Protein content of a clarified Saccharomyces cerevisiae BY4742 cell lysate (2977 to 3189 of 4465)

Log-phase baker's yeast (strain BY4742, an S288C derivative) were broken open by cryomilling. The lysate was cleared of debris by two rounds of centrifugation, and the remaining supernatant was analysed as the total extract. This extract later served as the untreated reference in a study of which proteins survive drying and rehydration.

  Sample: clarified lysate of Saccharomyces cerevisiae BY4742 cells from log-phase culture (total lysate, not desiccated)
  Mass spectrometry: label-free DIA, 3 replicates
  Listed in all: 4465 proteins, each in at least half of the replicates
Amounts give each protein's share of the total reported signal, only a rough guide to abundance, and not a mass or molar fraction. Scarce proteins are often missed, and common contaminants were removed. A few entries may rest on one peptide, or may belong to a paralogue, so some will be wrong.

| rank | symbol | protein | abundance (ppm) |
| --- | --- | --- | --- |
| 2977 | CUL3 | Cullin-3 | 11 |
| 2978 | BSP1 | F-actin capping regulator BSP1 | 11 |
| 2979 | POC4 | Proteasome chaperone 4 | 11 |
| 2980 | MOG1 | Nuclear import protein MOG1 | 11 |
| 2981 | TGL2 | Triacylglycerol lipase 2 | 11 |
| 2982 | POP3 | Ribonucleases P/MRP protein subunit POP3 | 11 |
| 2983 | PIB2 | Glutamine sensor PIB2 | 11 |
| 2984 | POM152 | Nucleoporin POM152 | 11 |
| 2985 | LIP2 | Octanoyltransferase, mitochondrial | 11 |
| 2986 | DMA1 | E3 ubiquitin-protein ligase DMA1 | 11 |
| 2987 | AIM4 | Altered inheritance of mitochondria protein 4 | 11 |
| 2988 | YOR385W | Uncharacterized protein YOR385W | 11 |
| 2989 | TED1 | Protein TED1 | 11 |
| 2990 | SNA4 | Protein SNA4 | 11 |
| 2991 | ESC1 | Silent chromatin protein ESC1 | 11 |
| 2992 | GCR2 | Glycolytic genes transcriptional activator GCR2 | 11 |
| 2993 | AIM10 | Probable proline--tRNA ligase, mitochondrial | 11 |
| 2994 | MRPL38 | Large ribosomal subunit protein uL14m | 11 |
| 2995 | SYC1 | Protein SYC1 | 11 |
| 2996 | OXA1 | Mitochondrial inner membrane protein OXA1 | 11 |
| 2997 | CHO1 | CDP-diacylglycerol--serine O-phosphatidyltransferase | 11 |
| 2998 | SOL4 | 6-phosphogluconolactonase 4 | 11 |
| 2999 | SET3 | SET domain-containing protein 3 | 11 |
| 3000 | PEX6 | Peroxisomal ATPase PEX6 | 11 |
| 3001 | PHR1 | Deoxyribodipyrimidine photo-lyase, mitochondrial | 11 |
| 3002 | HAP3 | Transcriptional activator HAP3 | 11 |
| 3003 | YME2 | Mitochondrial escape protein 2 | 11 |
| 3004 | NUP49 | Nucleoporin NUP49/NSP49 | 11 |
| 3005 | YOR289W | Uncharacterized protein YOR289W | 11 |
| 3006 | NUP53 | Nucleoporin NUP53 | 11 |
| 3007 | NUP85 | Nucleoporin NUP85 | 11 |
| 3008 | TCD2 | tRNA threonylcarbamoyladenosine dehydratase 2 | 11 |
| 3009 | SYG1 | Protein SYG1 | 11 |
| 3010 | YNL011C | Uncharacterized protein YNL011C | 11 |
| 3011 | HSH49 | Protein HSH49 | 11 |
| 3012 | GET1 | Golgi to ER traffic protein 1 | 11 |
| 3013 | HEH2 | Inner nuclear membrane protein HEH2 | 11 |
| 3014 | TAD1 | tRNA-specific adenosine deaminase 1 | 11 |
| 3015 | ISA1 | Iron-sulfur assembly protein 1 | 11 |
| 3016 | MPT5 | Suppressor protein MPT5 | 11 |
| 3017 | YKL091C | CRAL-TRIO domain-containing protein YKL091C | 11 |
| 3018 | RAD14 | DNA repair protein RAD14 | 11 |
| 3019 | TVP23 | Golgi apparatus membrane protein TVP23 | 11 |
| 3020 | RAD1 | DNA repair protein RAD1 | 11 |
| 3021 | ERP5 | Protein ERP5 | 11 |
| 3022 | SKN1 | Beta-glucan synthesis-associated protein SKN1 | 11 |
| 3023 | TLG2 | t-SNARE affecting a late Golgi compartment protein 2 | 11 |
| 3024 | DCW1 | Mannan endo-1,6-alpha-mannosidase DCW1 | 11 |
| 3025 | SHE2 | SWI5-dependent HO expression protein 2 | 11 |
| 3026 | CBP6 | Cytochrome B pre-mRNA-processing protein 6 | 11 |
| 3027 | MRPL27 | Large ribosomal subunit protein mL41 | 11 |
| 3028 | SPP1 | COMPASS component SPP1 | 11 |
| 3029 | OCA4 | Protein OCA4 | 11 |
| 3030 | CDC1 | Cell division control protein 1 | 11 |
| 3031 | STE5 | Protein STE5 | 11 |
| 3032 | SDH3 | Succinate dehydrogenase [ubiquinone] cytochrome b subunit, mitochondrial | 11 |
| 3033 | YHR097C | Uncharacterized protein YHR097C | 11 |
| 3034 | VAR1 | Small ribosomal subunit protein uS3m | 11 |
| 3035 | MTR2 | mRNA transport regulator MTR2 | 11 |
| 3036 | ISY1 | Pre-mRNA-splicing factor ISY1 | 11 |
| 3037 | SSF2 | Ribosome biogenesis protein SSF2 | 11 |
| 3038 | GAL80 | Galactose/lactose metabolism regulatory protein GAL80 | 11 |
| 3039 | MRPL11 | Large ribosomal subunit protein uL10m | 11 |
| 3040 | ADH4 | Alcohol dehydrogenase 4 | 11 |
| 3041 | KIN4 | Serine/threonine-protein kinase KIN4 | 11 |
| 3042 | YLR146W-A | Coiled-coil domain-containing protein YLR146W-A | 11 |
| 3043 | CDC5 | Cell cycle serine/threonine-protein kinase CDC5/MSD2 | 11 |
| 3044 | ALG2 | Alpha-1,3/1,6-mannosyltransferase ALG2 | 11 |
| 3045 | POF1 | Nicotinamide mononucleotide adenylyltransferase | 11 |
| 3046 | CWH43 | Protein CWH43 | 11 |
| 3047 | CCW14 | Covalently-linked cell wall protein 14 | 11 |
| 3048 | PRY2 | Protein PRY2 | 11 |
| 3049 | VTA1 | Vacuolar protein sorting-associated protein VTA1 | 11 |
| 3050 | PKH3 | Serine/threonine-protein kinase PKH3 | 11 |
| 3051 | SNL1 | HSP70 co-chaperone SNL1 | 11 |
| 3052 | GEF1 | Anion/proton exchange transporter GEF1 | 11 |
| 3053 | QDR2 | Quinidine resistance protein 2 | 11 |
| 3054 | DNF3 | Probable phospholipid-transporting ATPase DNF3 | 11 |
| 3055 | NUP120 | Nucleoporin NUP120 | 11 |
| 3056 | RPC11 | DNA-directed RNA polymerase III subunit RPC10 | 11 |
| 3057 | OAF1 | Oleate-activated transcription factor 1 | 11 |
| 3058 | YER079W | Uncharacterized protein YER079W | 11 |
| 3059 | MUP1 | High-affinity methionine permease | 11 |
| 3060 | CFD1 | Cytosolic Fe-S cluster assembly factor CFD1 | 11 |
| 3061 | CPR8 | Peptidyl-prolyl cis-trans isomerase CYP8 | 11 |
| 3062 | SAM3 | S-adenosylmethionine permease SAM3 | 11 |
| 3063 | ARE2 | Sterol O-acyltransferase 2 | 11 |
| 3064 | PTP3 | Tyrosine-protein phosphatase 3 | 11 |
| 3065 | ESA1 | Histone acetyltransferase ESA1 | 11 |
| 3066 | TAD2 | tRNA-specific adenosine deaminase subunit TAD2 | 11 |
| 3067 | JEM1 | DnaJ-like chaperone JEM1 | 11 |
| 3068 | PHO86 | Inorganic phosphate transporter PHO86 | 11 |
| 3069 | SEC22 | Protein transport protein SEC22 | 11 |
| 3070 | RML2 | Large ribosomal subunit protein uL2m | 11 |
| 3071 | TAT1 | Valine/tyrosine/tryptophan amino-acid permease 1 | 11 |
| 3072 | YNL193W | Uncharacterized protein YNL193W | 11 |
| 3073 | ZRG8 | Zinc-regulated protein 8 | 11 |
| 3074 | SCM4 | Protein SCM4 | 10 |
| 3075 | MSN4 | Zinc finger protein MSN4 | 10 |
| 3076 | AIM14 | Probable metalloreductase AIM14 | 10 |
| 3077 | COA1 | Cytochrome c oxidase assembly factor 1 | 10 |
| 3078 | VPS36 | Vacuolar protein-sorting-associated protein 36 | 10 |
| 3079 | ACF4 | Assembly-complementing factor 4 | 10 |
| 3080 | AGE1 | ADP-ribosylation factor GTPase-activating protein effector protein 1 | 10 |
| 3081 | CYT1 | Cytochrome c1, heme protein, mitochondrial | 10 |
| 3082 | SNC1 | Synaptobrevin homolog 1 | 10 |
| 3083 | MRPL17 | Large ribosomal subunit protein mL46 | 10 |
| 3084 | SPT23 | Protein SPT23 | 10 |
| 3085 | PRP18 | Pre-mRNA-splicing factor 18 | 10 |
| 3086 | SNF5 | SWI/SNF chromatin-remodeling complex subunit SNF5 | 10 |
| 3087 | PPN2 | Zinc-dependent endopolyphosphatase | 10 |
| 3088 | MIC19 | MICOS complex subunit MIC19 | 10 |
| 3089 | LAG2 | Cullin-associated NEDD8-dissociated protein 1 homolog | 10 |
| 3090 | CIN8 | Kinesin-like protein CIN8 | 10 |
| 3091 | OST5 | Dolichyl-diphosphooligosaccharide--protein glycosyltransferase subunit OST5 | 10 |
| 3092 | MOT3 | Transcriptional activator/repressor MOT3 | 10 |
| 3093 | YAF9 | Protein AF-9 homolog | 10 |
| 3094 | SHE4 | SWI5-dependent HO expression protein 4 | 10 |
| 3095 | YJR015W | Uncharacterized endoplasmic reticulum membrane protein YJR015W | 10 |
| 3096 | YPL035C | Putative uncharacterized protein YPL035C | 10 |
| 3097 | AVT1 | Vacuolar amino acid transporter 1 | 10 |
| 3098 | ICT1 | 1-acylglycerol-3-phosphate O-acyltransferase ICT1 | 10 |
| 3099 | SCC2 | Sister chromatid cohesion protein 2 | 10 |
| 3100 | EAF6 | Chromatin modification-related protein EAF6 | 10 |
| 3101 | TRR2 | Thioredoxin reductase 2, mitochondrial | 10 |
| 3102 | OTU2 | OTU domain-containing protein 2 | 10 |
| 3103 | UME6 | Transcriptional regulatory protein UME6 | 10 |
| 3104 | BUR2 | Protein BUR2 | 10 |
| 3105 | IRR1 | Cohesin subunit SCC3 | 10 |
| 3106 | YOR111W | dTTP/UTP pyrophosphatase | 10 |
| 3107 | EAF5 | Chromatin modification-related protein EAF5 | 10 |
| 3108 | ASH1 | Transcriptional regulatory protein ASH1 | 10 |
| 3109 | TCO89 | Target of rapamycin complex 1 subunit TCO89 | 10 |
| 3110 | RIC1 | Guanine nucleotide exchange factor subunit RIC1 | 10 |
| 3111 | SOP4 | Protein SOP4 | 10 |
| 3112 | SAK1 | SNF1-activating kinase 1 | 10 |
| 3113 | CWC25 | Pre-mRNA-splicing factor CWC25 | 10 |
| 3114 | AFG3 | Mitochondrial inner membrane m-AAA protease component YTA10 | 10 |
| 3115 | NDC1 | Nucleoporin NDC1 | 10 |
| 3116 | CSI1 | Cop9 signalosome-interactor 1 | 10 |
| 3117 | RPM2 | Ribonuclease P protein component, mitochondrial | 10 |
| 3118 | MRPL15 | Large ribosomal subunit protein mL57 | 10 |
| 3119 | IES4 | Ino eighty subunit 4 | 10 |
| 3120 | YLR352W | F-box protein YLR352W | 10 |
| 3121 | PRY3 | Cell wall protein PRY3 | 10 |
| 3122 | MZM1 | Mitochondrial zinc maintenance protein 1, mitochondrial | 10 |
| 3123 | GIS1 | Transcriptional activator/repressor GIS1 | 10 |
| 3124 | ARG82 | Inositol polyphosphate multikinase | 10 |
| 3125 | YLH47 | LETM1 domain-containing protein YLH47, mitochondrial | 9.9 |
| 3126 | SSN2 | Mediator of RNA polymerase II transcription subunit 13 | 9.9 |
| 3127 | MOB2 | CBK1 kinase activator protein MOB2 | 9.9 |
| 3128 | ENV9 | Probable oxidoreductase ENV9 | 9.9 |
| 3129 | RGC1 | Regulator of the glycerol channel 1 | 9.9 |
| 3130 | CSN9 | COP9 signalosome complex subunit 9 | 9.9 |
| 3131 | SDH7 | Succinate dehydrogenase assembly factor 3, mitochondrial | 9.9 |
| 3132 | IRC20 | Uncharacterized ATP-dependent helicase IRC20 | 9.8 |
| 3133 | COX5B | Cytochrome c oxidase subunit 5B, mitochondrial | 9.8 |
| 3134 | ATG13 | Autophagy-related protein 13 | 9.8 |
| 3135 | BCD1 | Box C/D snoRNA protein 1 | 9.8 |
| 3136 | ARH1 | Probable NADPH:adrenodoxin oxidoreductase, mitochondrial | 9.8 |
| 3137 | MRS1 | Mitochondrial RNA-splicing protein MRS1 | 9.8 |
| 3138 | TSC3 | Serine palmitoyltransferase-regulating protein TSC3 | 9.8 |
| 3139 | YET1 | Endoplasmic reticulum transmembrane protein 1 | 9.8 |
| 3140 | GCY1 | Glycerol 2-dehydrogenase (NADP(+)) | 9.8 |
| 3141 | PKH2 | Serine/threonine-protein kinase PKH2 | 9.8 |
| 3142 | TOA1 | Transcription initiation factor IIA large subunit | 9.7 |
| 3143 | JNM1 | Nuclear migration protein JNM1 | 9.7 |
| 3144 | SAC7 | GTPase-activating protein SAC7 | 9.7 |
| 3145 | MRPL24 | Large ribosomal subunit protein bL28m | 9.7 |
| 3146 | BRE2 | COMPASS component BRE2 | 9.7 |
| 3147 | AIM6 | Altered inheritance of mitochondria protein 6 | 9.7 |
| 3148 | PRP4 | U4/U6 small nuclear ribonucleoprotein PRP4 | 9.7 |
| 3149 | ORC5 | Origin recognition complex subunit 5 | 9.7 |
| 3150 | SHR3 | Secretory component protein SHR3 | 9.7 |
| 3151 | ANT1 | Peroxisomal adenine nucleotide transporter 1 | 9.7 |
| 3152 | YCL012C | UPF0357 protein YCL012C | 9.7 |
| 3153 | NUP157 | Nucleoporin NUP157 | 9.7 |
| 3154 | MRPL7 | Large ribosomal subunit protein uL5m | 9.7 |
| 3155 | YDR131C | F-box protein YDR131C | 9.6 |
| 3156 | TY1B-LR3 | Transposon Ty1-LR3 Gag-Pol polyprotein | 9.6 |
| 3157 | RTT109 | Histone acetyltransferase RTT109 | 9.6 |
| 3158 | BUB3 | Spindle assembly checkpoint protein BUB3 | 9.6 |
| 3159 | VMA22 | Vacuolar ATPase assembly protein VMA22 | 9.6 |
| 3160 | CSM1 | Monopolin complex subunit CSM1 | 9.6 |
| 3161 | IRA2 | Inhibitory regulator protein IRA2 | 9.6 |
| 3162 | YTA6 | Probable 26S proteasome subunit YTA6 | 9.6 |
| 3163 | IOC4 | ISWI one complex protein 4 | 9.5 |
| 3164 | MET8 | Siroheme biosynthesis protein MET8 | 9.5 |
| 3165 | EFM3 | Protein-lysine N-methyltransferase EFM3 | 9.5 |
| 3166 | SNF8 | Vacuolar-sorting protein SNF8 | 9.5 |
| 3167 | PMT7 | Probable dolichyl-phosphate-mannose--protein mannosyltransferase 7 | 9.5 |
| 3168 | VPS16 | Vacuolar protein sorting-associated protein 16 | 9.5 |
| 3169 | YOR304C-A | Uncharacterized protein YOR304C-A | 9.5 |
| 3170 | TTI1 | TEL2-interacting protein 1 | 9.5 |
| 3171 | NDE1 | External NADH-ubiquinone oxidoreductase 1, mitochondrial | 9.5 |
| 3172 | RTS2 | Zinc finger protein RTS2 | 9.5 |
| 3173 | MNL2 | Putative endoplasmic reticulum mannosidase MNL2 | 9.5 |
| 3174 | VTC5 | Vacuole transporter chaperone complex subunit 5 | 9.5 |
| 3175 | APC11 | Anaphase-promoting complex subunit 11 | 9.4 |
| 3176 | PTC4 | Protein phosphatase 2C homolog 4 | 9.4 |
| 3177 | CLB2 | G2/mitotic-specific cyclin-2 | 9.4 |
| 3178 | BRN1 | Condensin complex subunit 2 | 9.4 |
| 3179 | GTB1 | Glucosidase 2 subunit beta | 9.4 |
| 3180 | RBA50 | RNA polymerase II-associated protein RBA50 | 9.4 |
| 3181 | GIS4 | Protein GIS4 | 9.4 |
| 3182 | SIP1 | SNF1 protein kinase subunit beta-1 | 9.4 |
| 3183 | ERJ5 | ER-localized J domain-containing protein 5 | 9.4 |
| 3184 | TUL1 | Transmembrane E3 ubiquitin-protein ligase 1 | 9.3 |
| 3185 | MRP10 | Small ribosomal subunit protein mS37 | 9.3 |
| 3186 | AXL2 | Axial budding pattern protein 2 | 9.3 |
| 3187 | IMA1 | Oligo-1,6-glucosidase IMA1 | 9.3 |
| 3188 | SGF11 | SAGA complex subunit SGF11 | 9.3 |
| 3189 | SIZ1 | E3 SUMO-protein ligase SIZ1 | 9.3 |